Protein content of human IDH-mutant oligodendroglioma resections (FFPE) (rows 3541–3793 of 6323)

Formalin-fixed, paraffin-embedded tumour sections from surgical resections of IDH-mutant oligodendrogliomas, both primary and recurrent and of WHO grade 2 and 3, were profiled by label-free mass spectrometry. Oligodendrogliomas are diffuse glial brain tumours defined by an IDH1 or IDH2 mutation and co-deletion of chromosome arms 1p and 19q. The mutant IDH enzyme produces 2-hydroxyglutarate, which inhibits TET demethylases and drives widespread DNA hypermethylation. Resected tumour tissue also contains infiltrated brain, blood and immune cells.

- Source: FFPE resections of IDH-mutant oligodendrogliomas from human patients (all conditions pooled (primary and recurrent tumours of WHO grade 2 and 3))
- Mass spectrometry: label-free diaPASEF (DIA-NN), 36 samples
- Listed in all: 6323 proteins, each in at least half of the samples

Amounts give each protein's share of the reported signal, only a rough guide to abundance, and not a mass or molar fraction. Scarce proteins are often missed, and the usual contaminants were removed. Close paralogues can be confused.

- ADGRL1 – Adhesion G protein-coupled receptor L1 [O94910] [50 ppm, seen in 34 of 36]
- ADHFE1 – Hydroxyacid-oxoacid transhydrogenase, mitochondrial [Q8IWW8] [50 ppm, seen in 32 of 36]
- WDR11 – WD repeat-containing protein 11 [Q9BZH6] [50 ppm, seen in 34 of 36]
- CUL4A – Cullin-4A [Q13619] [50 ppm]
- RNF214 – RING finger protein 214 [Q8ND24] [50 ppm, seen in 30 of 36]
- RILPL1 – RILP-like protein 1 [Q5EBL4] [50 ppm]
- TRAPPC8 – Trafficking protein particle complex subunit 8 [Q9Y2L5] [50 ppm]
- ATPAF1 – ATP synthase mitochondrial F1 complex assembly factor 1 [Q5TC12] [50 ppm]
- SRCAP – Helicase SRCAP [Q6ZRS2] [50 ppm, seen in 35 of 36]
- RAB39A – Ras-related protein Rab-39A [Q14964] [50 ppm, seen in 34 of 36]
- ATXN2 – Ataxin-2 [Q99700] [50 ppm]
- NUMB – Protein numb homolog [P49757] [50 ppm, seen in 33 of 36]
- ARHGAP5 – Rho GTPase-activating protein 5 [Q13017] [50 ppm, seen in 35 of 36]
- GTF2B – Transcription initiation factor IIB [Q00403] [50 ppm, seen in 34 of 36]
- RNF213 – E3 ubiquitin-protein ligase RNF213 [Q63HN8] [50 ppm]
- CPSF6 – Cleavage and polyadenylation specificity factor subunit 6 [Q16630] [50 ppm]
- PPM1H – Protein phosphatase 1H [Q9ULR3] [50 ppm, seen in 29 of 36]
- PARVA – Alpha-parvin [Q9NVD7] [50 ppm]
- BABAM2 – BRISC and BRCA1-A complex member 2 [Q9NXR7] [50 ppm]
- TMED8 – Protein TMED8 [Q6PL24] [50 ppm, seen in 35 of 36]
- DLGAP4 – Disks large-associated protein 4 [Q9Y2H0] [50 ppm]
- GABRB3 – Gamma-aminobutyric acid receptor subunit beta-3 [P28472] [50 ppm, seen in 31 of 36]
- GPX3 – Glutathione peroxidase 3 [P22352] [50 ppm, seen in 33 of 36]
- ASAP1 – Arf-GAP with SH3 domain, ANK repeat and PH domain-containing protein 1 [Q9ULH1] [50 ppm]
- SEC24A – Protein transport protein Sec24A [O95486] [50 ppm]
- DPP9 – Dipeptidyl peptidase 9 [Q86TI2] [50 ppm]
- FXR2 – RNA-binding protein FXR2 [P51116] [50 ppm]
- TUBGCP2 – Gamma-tubulin complex component 2 [Q9BSJ2] [50 ppm]
- IGFALS – Insulin-like growth factor-binding protein complex acid labile subunit [P35858] [50 ppm]
- CDK16 – Cyclin-dependent kinase 16 [Q00536] [50 ppm]
- TRIM21 – E3 ubiquitin-protein ligase TRIM21 [P19474] [50 ppm, seen in 35 of 36]
- ABHD17C – Alpha/beta hydrolase domain-containing protein 17C [Q6PCB6] [50 ppm, seen in 33 of 36]
- UNC13A – Protein unc-13 homolog A [Q9UPW8] [50 ppm]
- CRADD – Death domain-containing protein CRADD [P78560] [50 ppm]
- R3HCC1 – R3H and coiled-coil domain-containing protein 1 [Q9Y3T6] [50 ppm, seen in 29 of 36]
- CRNKL1 – Crooked neck-like protein 1 [Q9BZJ0] [50 ppm, seen in 34 of 36]
- PEX14 – Peroxisomal membrane protein PEX14 [O75381] [50 ppm, seen in 35 of 36]
- FLAD1 – FAD synthase [Q8NFF5] [50 ppm]
- MYO1E – Unconventional myosin-Ie [Q12965] [50 ppm, seen in 32 of 36]
- RIMS2 – Regulating synaptic membrane exocytosis protein 2 [Q9UQ26] [50 ppm, seen in 26 of 36]
- UEVLD – Ubiquitin-conjugating enzyme E2 variant 3 [Q8IX04] [50 ppm]
- PDK4 – [Pyruvate dehydrogenase (acetyl-transferring)] kinase isozyme 4, mitochondrial [Q16654] [50 ppm, seen in 28 of 36]
- UBE2H – Ubiquitin-conjugating enzyme E2 H [P62256] [50 ppm]
- MFGE8 – Lactadherin [Q08431] [50 ppm, seen in 35 of 36]
- CETN2 – Centrin-2 [P41208] [50 ppm]
- RRAS2 – Ras-related protein R-Ras2 [P62070] [50 ppm]
- IGKV2D-24/IGKV2-24 – Probable non-functional immunoglobulin kappa variable 2D-24 [A0A075B6R9] [50 ppm, seen in 29 of 36]
- TMED5 – Transmembrane emp24 domain-containing protein 5 [Q9Y3A6] [50 ppm, seen in 30 of 36]
- MT-ND1 – NADH-ubiquinone oxidoreductase chain 1 [P03886] [50 ppm, seen in 34 of 36]
- SLITRK2 – SLIT and NTRK-like protein 2 [Q9H156] [50 ppm, seen in 32 of 36]
- TRAPPC9 – Trafficking protein particle complex subunit 9 [Q96Q05] [50 ppm]
- ASCC1 – Activating signal cointegrator 1 complex subunit 1 [Q8N9N2] [50 ppm, seen in 35 of 36]
- FBLN1 – Fibulin-1 [P23142] [50 ppm, seen in 32 of 36]
- RCC1L – RCC1-like G exchanging factor-like protein [Q96I51] [50 ppm]
- MCM7 – DNA replication licensing factor MCM7 [P33993] [50 ppm, seen in 32 of 36]
- UBLCP1 – Ubiquitin-like domain-containing CTD phosphatase 1 [Q8WVY7] [50 ppm]
- PPP1R8 – Nuclear inhibitor of protein phosphatase 1 [Q12972] [49 ppm]
- REPS1 – RalBP1-associated Eps domain-containing protein 1 [Q96D71] [49 ppm]
- TMA7 – Translation machinery-associated protein 7 [Q9Y2S6] [49 ppm]
- IFI35 – Interferon-induced 35 kDa protein [P80217] [49 ppm, seen in 32 of 36]
- PAF1 – RNA polymerase II-associated factor 1 homolog [Q8N7H5] [49 ppm, seen in 34 of 36]
- DMWD – Dystrophia myotonica WD repeat-containing protein [Q09019] [49 ppm, seen in 35 of 36]
- P4HA1 – Prolyl 4-hydroxylase subunit alpha-1 [P13674] [49 ppm, seen in 35 of 36]
- DGKA – Diacylglycerol kinase alpha [P23743] [49 ppm]
- ARHGAP23 – Rho GTPase-activating protein 23 [Q9P227] [49 ppm, seen in 35 of 36]
- TANC2 – Protein TANC2 [Q9HCD6] [49 ppm]
- ATOX1 – Copper transport protein ATOX1 [O00244] [49 ppm]
- TRAPPC3 – Trafficking protein particle complex subunit 3 [O43617] [49 ppm, seen in 32 of 36]
- PCBD2 – Pterin-4-alpha-carbinolamine dehydratase 2 [Q9H0N5] [49 ppm]
- DNAJC19 – Mitochondrial import inner membrane translocase subunit TIM14 [Q96DA6] [49 ppm, seen in 30 of 36]
- TCF25 – Ribosome quality control complex subunit TCF25 [Q9BQ70] [49 ppm, seen in 35 of 36]
- NDRG3 – Protein NDRG3 [Q9UGV2] [49 ppm]
- TM9SF3 – Transmembrane 9 superfamily member 3 [Q9HD45] [49 ppm]
- MRI1 – Methylthioribose-1-phosphate isomerase [Q9BV20] [49 ppm, seen in 35 of 36]
- FDFT1 – Squalene synthase [P37268] [49 ppm, seen in 34 of 36]
- STK25 – Serine/threonine-protein kinase 25 [O00506] [49 ppm]
- OGFRL1 – Opioid growth factor receptor-like protein 1 [Q5TC84] [49 ppm, seen in 30 of 36]
- PLTP – Phospholipid transfer protein [P55058] [49 ppm]
- NUP210 – Nuclear pore membrane glycoprotein 210 [Q8TEM1] [49 ppm, seen in 35 of 36]
- LZIC – Protein LZIC [Q8WZA0] [49 ppm]
- EXOSC4 – Exosome complex component RRP41 [Q9NPD3] [49 ppm]
- PREPL – Prolyl endopeptidase-like [Q4J6C6] [49 ppm, seen in 33 of 36]
- MRPL49 – Large ribosomal subunit protein mL49 [Q13405] [49 ppm]
- BORCS6 – BLOC-1-related complex subunit 6 [Q96GS4] [49 ppm]
- ENTPD2 – Ectonucleoside triphosphate diphosphohydrolase 2 [Q9Y5L3] [49 ppm, seen in 22 of 36]
- MSH2 – DNA mismatch repair protein Msh2 [P43246] [49 ppm]
- SCG3 – Secretogranin-3 [Q8WXD2] [49 ppm, seen in 34 of 36]
- PDXDC1 – Pyridoxal-dependent decarboxylase domain-containing protein 1 [Q6P996] [49 ppm, seen in 35 of 36]
- LONP2 – Lon protease homolog 2, peroxisomal [Q86WA8] [49 ppm]
- CCDC43 – Coiled-coil domain-containing protein 43 [Q96MW1] [49 ppm]
- FAM50A – Protein FAM50A [Q14320] [49 ppm, seen in 35 of 36]
- TAOK3 – Serine/threonine-protein kinase TAO3 [Q9H2K8] [49 ppm, seen in 33 of 36]
- ATP8A2 – Phospholipid-transporting ATPase IB [Q9NTI2] [49 ppm, seen in 29 of 36]
- PDE2A – cGMP-dependent 3',5'-cyclic phosphodiesterase [O00408] [49 ppm, seen in 34 of 36]
- C4BPA – C4b-binding protein alpha chain [P04003] [49 ppm, seen in 32 of 36]
- HCLS1 – Hematopoietic lineage cell-specific protein [P14317] [49 ppm]
- IRAG1 – Inositol 1,4,5-triphosphate receptor associated 1 [Q9Y6F6] [49 ppm]
- DFFA – DNA fragmentation factor subunit alpha [O00273] [49 ppm]
- LRG1 – Leucine-rich alpha-2-glycoprotein [P02750] [49 ppm, seen in 26 of 36]
- HDAC4 – Histone deacetylase 4 [P56524] [49 ppm, seen in 35 of 36]
- SIRPB1 – Signal-regulatory protein beta-1 [O00241] [49 ppm, seen in 32 of 36]
- PPP1R12C – Protein phosphatase 1 regulatory subunit 12C [Q9BZL4] [49 ppm]
- PARVB – Beta-parvin [Q9HBI1] [49 ppm, seen in 33 of 36]
- PRRT3 – Proline-rich transmembrane protein 3 [Q5FWE3] [49 ppm, seen in 29 of 36]
- CBX8 – Chromobox protein homolog 8 [Q9HC52] [49 ppm, seen in 34 of 36]
- GDPGP1 – GDP-D-glucose phosphorylase 1 [Q6ZNW5] [49 ppm, seen in 35 of 36]
- MED30 – Mediator of RNA polymerase II transcription subunit 30 [Q96HR3] [49 ppm]
- NOP10 – H/ACA ribonucleoprotein complex subunit 3 [Q9NPE3] [49 ppm, seen in 31 of 36]
- PRORP – Mitochondrial ribonuclease P catalytic subunit [O15091] [49 ppm]
- TERF2 – Telomeric repeat-binding factor 2 [Q15554] [49 ppm]
- APLP1 – Amyloid beta precursor like protein 1 [P51693] [49 ppm, seen in 34 of 36]
- PES1 – Pescadillo homolog [O00541] [49 ppm, seen in 35 of 36]
- SEPHS1 – Selenide, water dikinase 1 [P49903] [49 ppm]
- MRPL21 – Large ribosomal subunit protein bL21m [Q7Z2W9] [48 ppm]
- H6PD – GDH/6PGL endoplasmic bifunctional protein [O95479] [48 ppm]
- HERC1 – Probable E3 ubiquitin-protein ligase HERC1 [Q15751] [48 ppm, seen in 34 of 36]
- C1R – Complement C1r subcomponent [P00736] [48 ppm]
- MRPL45 – Large ribosomal subunit protein mL45 [Q9BRJ2] [48 ppm, seen in 35 of 36]
- F11R – Junctional adhesion molecule A [Q9Y624] [48 ppm, seen in 33 of 36]
- DIP2A – Disco-interacting protein 2 homolog A [Q14689] [48 ppm]
- CTSC – Dipeptidyl peptidase 1 [P53634] [48 ppm, seen in 33 of 36]
- MRPL3 – Large ribosomal subunit protein uL3m [P09001] [48 ppm, seen in 34 of 36]
- PSD – PH and SEC7 domain-containing protein 1 [A5PKW4] [48 ppm, seen in 29 of 36]
- ANK3 – Ankyrin-3 [Q12955] [48 ppm]
- PHF14 – PHD finger protein 14 [O94880] [48 ppm]
- MT-CO1 – Cytochrome c oxidase subunit 1 [P00395] [48 ppm, seen in 33 of 36]
- CDH11 – Cadherin-11 [P55287] [48 ppm, seen in 35 of 36]
- COQ7 – NADPH-dependent 3-demethoxyubiquinone 3-hydroxylase, mitochondrial [Q99807] [48 ppm, seen in 34 of 36]
- SNF8 – Vacuolar-sorting protein SNF8 [Q96H20] [48 ppm, seen in 34 of 36]
- CHM – Rab proteins geranylgeranyltransferase component A 1 [P24386] [48 ppm, seen in 32 of 36]
- ERP44 – Endoplasmic reticulum resident protein 44 [Q9BS26] [48 ppm]
- ASL – Argininosuccinate lyase [P04424] [48 ppm]
- MRPL14 – Large ribosomal subunit protein uL14m [Q6P1L8] [48 ppm]
- EARS2 – Nondiscriminating glutamyl-tRNA synthetase EARS2, mitochondrial [Q5JPH6] [48 ppm]
- PRP4K – Serine/threonine-protein kinase PRP4 homolog [Q13523] [48 ppm]
- GATB – Glutamyl-tRNA(Gln) amidotransferase subunit B, mitochondrial [O75879] [48 ppm]
- CHMP7 – Charged multivesicular body protein 7 [Q8WUX9] [48 ppm]
- DCAF7 – DDB1- and CUL4-associated factor 7 [P61962] [48 ppm]
- RBM15 – RNA-binding protein 15 [Q96T37] [48 ppm, seen in 35 of 36]
- MYO1F – Unconventional myosin-If [O00160] [48 ppm]
- QPRT – Nicotinate-nucleotide pyrophosphorylase [carboxylating] [Q15274] [48 ppm, seen in 32 of 36]
- BRIX1 – Ribosome biogenesis protein BRX1 homolog [Q8TDN6] [48 ppm, seen in 35 of 36]
- TANGO2 – Transport and Golgi organization protein 2 homolog [Q6ICL3] [48 ppm, seen in 33 of 36]
- IQGAP2 – Ras GTPase-activating-like protein IQGAP2 [Q13576] [48 ppm, seen in 33 of 36]
- SPG7 – Mitochondrial inner membrane m-AAA protease component paraplegin [Q9UQ90] [48 ppm, seen in 35 of 36]
- PDLIM2 – PDZ and LIM domain protein 2 [Q96JY6] [48 ppm]
- EVL – Ena/VASP-like protein [Q9UI08] [48 ppm]
- PTBP3 – Polypyrimidine tract-binding protein 3 [O95758] [48 ppm, seen in 31 of 36]
- AADAT – Kynurenine/alpha-aminoadipate aminotransferase, mitochondrial [Q8N5Z0] [48 ppm, seen in 32 of 36]
- PUM1 – Pumilio homolog 1 [Q14671] [48 ppm, seen in 34 of 36]
- MTMR14 – Phosphatidylinositol-3,5-bisphosphate 3-phosphatase MTMR14 [Q8NCE2] [48 ppm]
- GET4 – Golgi to ER traffic protein 4 homolog [Q7L5D6] [48 ppm]
- BFSP1 – Filensin [Q12934] [48 ppm, seen in 21 of 36]
- NDUFAF2 – NADH dehydrogenase [ubiquinone] 1 alpha subcomplex assembly factor 2 [Q8N183] [48 ppm, seen in 34 of 36]
- RAB24 – Ras-related protein Rab-24 [Q969Q5] [48 ppm]
- CLCN6 – H(+)/Cl(-) exchange transporter 6 [P51797] [48 ppm]
- OPTN – Optineurin [Q96CV9] [48 ppm]
- DPP8 – Dipeptidyl peptidase 8 [Q6V1X1] [48 ppm, seen in 35 of 36]
- PDLIM1 – PDZ and LIM domain protein 1 [O00151] [48 ppm, seen in 29 of 36]
- FOLH1 – Glutamate carboxypeptidase 2 [Q04609] [48 ppm, seen in 29 of 36]
- ASS1 – Argininosuccinate synthase [P00966] [48 ppm, seen in 31 of 36]
- PTPN9 – Tyrosine-protein phosphatase non-receptor type 9 [P43378] [47 ppm]
- NAGA – Alpha-N-acetylgalactosaminidase [P17050] [47 ppm, seen in 35 of 36]
- KDM2B – Lysine-specific demethylase 2B [Q8NHM5] [47 ppm, seen in 22 of 36]
- TMEM167A – Protein kish-A [Q8TBQ9] [47 ppm, seen in 35 of 36]
- CYB5A – Cytochrome b5 [P00167] [47 ppm]
- TTC38 – Tetratricopeptide repeat protein 38 [Q5R3I4] [47 ppm]
- LAS1L – Ribosomal biogenesis protein LAS1L [Q9Y4W2] [47 ppm, seen in 35 of 36]
- EPS8 – Epidermal growth factor receptor kinase substrate 8 [Q12929] [47 ppm]
- GPAA1 – GPI-anchor transamidase component GPAA1 [O43292] [47 ppm]
- WDR47 – WD repeat-containing protein 47 [O94967] [47 ppm]
- PHRF1 – PHD and RING finger domain-containing protein 1 [Q9P1Y6] [47 ppm, seen in 29 of 36]
- CD276 – CD276 antigen [Q5ZPR3] [47 ppm, seen in 29 of 36]
- NOL6 – Nucleolar protein 6 [Q9H6R4] [47 ppm]
- TBPL1 – TATA box-binding protein-like 1 [P62380] [47 ppm, seen in 35 of 36]
- PPP6R3 – Serine/threonine-protein phosphatase 6 regulatory subunit 3 [Q5H9R7] [47 ppm]
- GALNS – N-acetylgalactosamine-6-sulfatase [P34059] [47 ppm]
- USP32 – Ubiquitin carboxyl-terminal hydrolase 32 [Q8NFA0] [47 ppm, seen in 34 of 36]
- GOLGA4 – Golgin subfamily A member 4 [Q13439] [47 ppm]
- TMEM160 – Transmembrane protein 160 [Q9NX00] [47 ppm, seen in 29 of 36]
- ATG9A – Autophagy-related protein 9A [Q7Z3C6] [47 ppm]
- ARL15 – ADP-ribosylation factor-like protein 15 [Q9NXU5] [47 ppm]
- DDHD2 – Triacylglycerol hydrolase DDHD2 [O94830] [47 ppm]
- LEMD3 – Inner nuclear membrane protein Man1 [Q9Y2U8] [47 ppm]
- ITPKA – Inositol-trisphosphate 3-kinase A [P23677] [47 ppm, seen in 31 of 36]
- MT-ND5 – NADH-ubiquinone oxidoreductase chain 5 [P03915] [47 ppm, seen in 32 of 36]
- LRBA – Lipopolysaccharide-responsive and beige-like anchor protein [P50851] [47 ppm, seen in 35 of 36]
- GOSR2 – Golgi SNAP receptor complex member 2 [O14653] [47 ppm, seen in 35 of 36]
- PCNA – Proliferating cell nuclear antigen [P12004] [47 ppm]
- MRPS18A – Large ribosomal subunit protein mL66 [Q9NVS2] [47 ppm, seen in 35 of 36]
- PLXDC2 – Plexin domain-containing protein 2 [Q6UX71] [47 ppm]
- NHERF2 – Na(+)/H(+) exchange regulatory cofactor NHE-RF2 [Q15599] [47 ppm]
- NUP188 – Nucleoporin NUP188 [Q5SRE5] [47 ppm]
- SYNRG – Synergin gamma [Q9UMZ2] [47 ppm, seen in 35 of 36]
- PLOD1 – Procollagen-lysine,2-oxoglutarate 5-dioxygenase 1 [Q02809] [47 ppm, seen in 33 of 36]
- BAZ1B – Tyrosine-protein kinase BAZ1B [Q9UIG0] [47 ppm]
- SH3PXD2B – SH3 and PX domain-containing protein 2B [A1X283] [47 ppm, seen in 35 of 36]
- DCTD – Deoxycytidylate deaminase [P32321] [47 ppm, seen in 35 of 36]
- INPP5B – Type II inositol 1,4,5-trisphosphate 5-phosphatase [P32019] [47 ppm, seen in 29 of 36]
- DCUN1D5 – DCN1-like protein 5 [Q9BTE7] [47 ppm]
- QSOX1 – Sulfhydryl oxidase 1 [O00391] [47 ppm, seen in 35 of 36]
- FCN3 – Ficolin-3 [O75636] [47 ppm, seen in 27 of 36]
- GTF3C1 – General transcription factor 3C polypeptide 1 [Q12789] [47 ppm]
- POLR3D – DNA-directed RNA polymerase III subunit RPC4 [P05423] [47 ppm, seen in 35 of 36]
- PARS2 – Probable proline--tRNA ligase, mitochondrial [Q7L3T8] [47 ppm, seen in 35 of 36]
- DNAAF5 – Dynein axonemal assembly factor 5 [Q86Y56] [47 ppm]
- NPRL3 – GATOR1 complex protein NPRL3 [Q12980] [47 ppm, seen in 35 of 36]
- EIF1B/EIF1 – Eukaryotic translation initiation factor 1b [O60739] [47 ppm]
- WNK3 – Serine/threonine-protein kinase WNK3 [Q9BYP7] [47 ppm, seen in 26 of 36]
- SREK1 – Splicing regulatory glutamine/lysine-rich protein 1 [Q8WXA9] [47 ppm, seen in 34 of 36]
- MRPL4 – Large ribosomal subunit protein uL4m [Q9BYD3] [47 ppm]
- Y-FGCZCont00321 – Q32PJ2 SWISS-PROT:Q32PJ2 (Bos taurus) Apolipoprotein A-IV precursor [47 ppm, seen in 33 of 36]
- GNS – N-acetylglucosamine-6-sulfatase [P15586] [47 ppm, seen in 35 of 36]
- PHAF1 – Phagosome assembly factor 1 [Q9BSU1] [47 ppm, seen in 32 of 36]
- NHP2 – H/ACA ribonucleoprotein complex subunit 2 [Q9NX24] [47 ppm]
- FBXL18 – F-box/LRR-repeat protein 18 [Q96ME1] [47 ppm]
- NBEAL1 – Neurobeachin-like protein 1 [Q6ZS30] [47 ppm, seen in 22 of 36]
- TBC1D23 – TBC1 domain family member 23 [Q9NUY8] [47 ppm, seen in 34 of 36]
- KIF3B – Kinesin-like protein KIF3B [O15066] [47 ppm, seen in 35 of 36]
- TMEM35A – Novel acetylcholine receptor chaperone [Q53FP2] [47 ppm, seen in 34 of 36]
- GIMAP1 – GTPase IMAP family member 1 [Q8WWP7] [47 ppm]
- TTC1 – Tetratricopeptide repeat protein 1 [Q99614] [47 ppm]
- GRID1 – Glutamate receptor ionotropic, delta-1 [Q9ULK0] [47 ppm, seen in 34 of 36]
- PIK3C2A – Phosphatidylinositol 4-phosphate 3-kinase C2 domain-containing subunit alpha [O00443] [46 ppm, seen in 35 of 36]
- TRMT1 – tRNA (guanine(26)-N(2))-dimethyltransferase [Q9NXH9] [46 ppm, seen in 33 of 36]
- RAB2B – Ras-related protein Rab-2B [Q8WUD1] [46 ppm]
- DCTN6 – Dynactin subunit 6 [O00399] [46 ppm]
- CASP3 – Caspase-3 [P42574] [46 ppm, seen in 22 of 36]
- LPCAT4 – Lysophospholipid acyltransferase LPCAT4 [Q643R3] [46 ppm]
- ULK3 – Serine/threonine-protein kinase ULK3 [Q6PHR2] [46 ppm]
- BTAF1 – TATA-binding protein-associated factor 172 [O14981] [46 ppm, seen in 35 of 36]
- RPS26P11 – Putative ribosomal protein eS26-like [Q5JNZ5] [46 ppm, seen in 33 of 36]
- TIMM29 – Mitochondrial import inner membrane translocase subunit Tim29 [Q9BSF4] [46 ppm]
- UBA7 – Ubiquitin-like modifier-activating enzyme 7 [P41226] [46 ppm, seen in 35 of 36]
- GTF2F2 – General transcription factor IIF subunit 2 [P13984] [46 ppm]
- PLEKHA5 – Pleckstrin homology domain-containing family A member 5 [Q9HAU0] [46 ppm]
- NUDCD1 – NudC domain-containing protein 1 [Q96RS6] [46 ppm]
- MLYCD – Malonyl-CoA decarboxylase, mitochondrial [O95822] [46 ppm]
- ECM1 – Extracellular matrix protein 1 [Q16610] [46 ppm, seen in 34 of 36]
- KCND2 – A-type voltage-gated potassium channel KCND2 [Q9NZV8] [46 ppm, seen in 31 of 36]
- ARHGDIB – Rho GDP-dissociation inhibitor 2 [P52566] [46 ppm, seen in 35 of 36]
- SPON1 – Spondin-1 [Q9HCB6] [46 ppm, seen in 28 of 36]
- AKTIP – AKT-interacting protein [Q9H8T0] [46 ppm]
- ABCC4 – ATP-binding cassette sub-family C member 4 [O15439] [46 ppm, seen in 34 of 36]
- LEO1 – RNA polymerase-associated protein LEO1 [Q8WVC0] [46 ppm, seen in 27 of 36]
- RNF123 – E3 ubiquitin-protein ligase RNF123 [Q5XPI4] [46 ppm]
- MOSPD2 – Motile sperm domain-containing protein 2 [Q8NHP6] [46 ppm, seen in 31 of 36]
- SYT11 – Synaptotagmin-11 [Q9BT88] [46 ppm, seen in 35 of 36]
- BID – BH3-interacting domain death agonist [P55957] [46 ppm, seen in 35 of 36]
- MCM4 – DNA replication licensing factor MCM4 [P33991] [46 ppm, seen in 31 of 36]
- THNSL1 – Threonine synthase-like 1 [Q8IYQ7] [46 ppm]
- ADAM23 – Disintegrin and metalloproteinase domain-containing protein 23 [O75077] [46 ppm, seen in 31 of 36]
- SYNGAP1 – Ras/Rap GTPase-activating protein SynGAP [Q96PV0] [46 ppm, seen in 34 of 36]